RFT1 – Man(5)GlcNAc(2)-PP-dolichol translocation protein RFT1, Saccharomyces cerevisiae

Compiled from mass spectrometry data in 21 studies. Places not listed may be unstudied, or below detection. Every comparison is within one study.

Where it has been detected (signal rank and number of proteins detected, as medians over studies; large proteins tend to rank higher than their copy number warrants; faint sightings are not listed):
- cultured cells [rank 2200 of 4000 (17 studies, middle half 1700 to 2600)]

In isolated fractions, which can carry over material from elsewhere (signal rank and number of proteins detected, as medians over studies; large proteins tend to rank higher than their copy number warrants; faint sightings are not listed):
- cultured cells, 12,000 g pellet [rank 240 of 3600 (1 study)]
- cultured cells, 6,000 g pellet [rank 280 of 4000 (1 study)]
- cultured cells, 24,000 g pellet [rank 310 of 3400 (1 study)]
- cultured cells, 3,000 g pellet [rank 380 of 3900 (1 study)]
- cultured cells, 1,000 g pellet [rank 410 of 3900 (1 study)]
- cultured cells, ER membranes, Elo3 immunoisolation [rank 570 of 2100 (1 study)]
- cultured cells, ER membranes, Rtn1 immunoisolation [rank 600 of 2300 (1 study)]

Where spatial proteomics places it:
- endoplasmic reticulum [yeast cells]

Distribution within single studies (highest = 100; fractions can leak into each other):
- fractions of cultured cells: ER membranes, Rtn1 immunoisolation 100, carbonate-washed membranes 26, crude membranes 12, whole 4
- fractions of cultured cells: 3,000 g pellet 100, 6,000 g pellet 100, 12,000 g pellet 98, 1,000 g pellet 82, down to 78,000 g pellet 13

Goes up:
- wild-type Saccharomyces cerevisiae cells grown in SCD medium; tunicamycin (4 h) vs untreated: 1.7× (n=4)
- wild-type Saccharomyces cerevisiae cells grown in SCD medium; tunicamycin (4 h) vs untreated, in rpn4 deletion cells: 1.8× (n=4)
- Saccharomyces cerevisiae cells; ethanol vs glucose as carbon source, wild type: 1.9× (n=4)
- whole cells of Saccharomyces cerevisiae strain BY4741; oleate vs glucose as carbon source: 1.7× (n=4)

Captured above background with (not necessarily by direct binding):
- anti-ALFA pull-downs from Saccharomyces cerevisiae cells; ALFA-tagged Lcb1 pull-down vs untagged control pull-down: 4.5× (n=3)

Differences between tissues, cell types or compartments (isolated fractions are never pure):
- Saccharomyces cerevisiae cells expressing Elo3 bait grown in SCD complete medium; Elo3-isolated ER membranes vs whole cell lysate: 32× higher (n=3)
- Saccharomyces cerevisiae cells expressing Rtn1 bait grown in SCD complete medium; Rtn1-isolated ER membranes vs whole cell lysate: 27× higher (n=3)